== Homo sapiens Migration and invasion-inhibitory protein (MIIP) ==

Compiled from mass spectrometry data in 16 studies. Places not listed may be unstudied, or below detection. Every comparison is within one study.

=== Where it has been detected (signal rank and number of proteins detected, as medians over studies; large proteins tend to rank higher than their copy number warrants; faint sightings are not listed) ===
• A375 cells — no. 3400 of 6200 (1 study)
• trophectoderm-like cells — no. 6000 of 8600 (1 study)

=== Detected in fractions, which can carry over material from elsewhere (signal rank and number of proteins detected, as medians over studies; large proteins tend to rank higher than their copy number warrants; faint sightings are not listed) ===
• KE-37 cells, centrosomes — no. 730 of 3000 (1 study)

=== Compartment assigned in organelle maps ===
• mitochondrion — NCI-H2009 cells
• centrosome — HEK293 cells

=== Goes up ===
• MG132 vs DMSO in complete medium, in human HEK293T cells: 2.2-fold (n=4)
• MG132 vs DMSO in cysteine-free medium, in human HEK293T cells: 2.9-fold (n=4)
• MLN4924 vs DMSO in cysteine-free medium, in human HEK293T cells: 2-fold (n=4)
• 8 uM Bortezomib (4 h) vs untreated, proliferative cells, in human IMR90 lung fibroblasts: 2-fold (n=4)
• 8 uM Bortezomib (4 h) vs untreated, senescent cells, in human IMR90 lung fibroblasts: 1.8-fold (n=4)

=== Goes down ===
• doxycycline-induced SPG7 E409Q vs uninduced (DMSO), in human HEK cells with inducible His-tagged SPG7: 1.7-fold (n=5)
• day 1 vs day 0 of neuronal differentiation, in H9 human embryonic stem cells differentiating into induced neurons by NGN2 induction: 1.9-fold (n=2)
• day 2 vs day 0 of neuronal differentiation, in H9 human embryonic stem cells differentiating into induced neurons by NGN2 induction: 2.2-fold (n=2)
• day 4 vs day 0 of neuronal differentiation, in H9 human embryonic stem cells differentiating into induced neurons by NGN2 induction: 1.9-fold (n=2)
• day 6 vs day 0 of neuronal differentiation, in H9 human embryonic stem cells differentiating into induced neurons by NGN2 induction: 1.8-fold (n=2); this study has 3 more such comparisons
• day 17 of differentiation vs day 0, in human induced pluripotent stem cells differentiated into keratinocytes in culture: 2.7-fold (n=5)
• day 7 of neuronal differentiation vs undifferentiated iPSCs, in human KOLF2.1J iPSCs differentiated into neurons in culture: 2.8-fold (n=5)
• PRLX-93936 (500 nM, 10 h) vs DMSO, in human PANC-1 pancreatic cancer cells: 2.3-fold (n=3)
• hypoxia vs normoxia, both at pH 7.4, in human SW1222 colorectal cancer cells: 2.6-fold (n=3)

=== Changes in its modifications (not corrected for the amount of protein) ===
• S303 phosphorylation (Q5JXC2): cisplatin for 24 h vs untreated, V5 control cells, in human OVCAR5 ovarian cancer cells: 2.5-fold lower (n=4)
• S303 phosphorylation (Q5JXC2): cisplatin for 24 h vs untreated, V5-CT45 cells, in human OVCAR5 ovarian cancer cells: 3-fold lower (n=4)
• S303 phosphorylation (Q5JXC2): DYRK1B-SFB overexpression (doxycycline, 36 h) vs DYRK1B control line, in human RPE1 epithelial cells: 1.5-fold higher (n=2)
• S303 phosphorylation (Q5JXC2): 4 days vs 0 min of differentiation, in human pluripotent stem cells differentiating into cerebral organoids: 1.3-fold higher (n=4)
• S303 phosphorylation (Q5JXC2): 8 days vs 0 min of differentiation, in human pluripotent stem cells differentiating into cerebral organoids: 1.4-fold higher (n=4)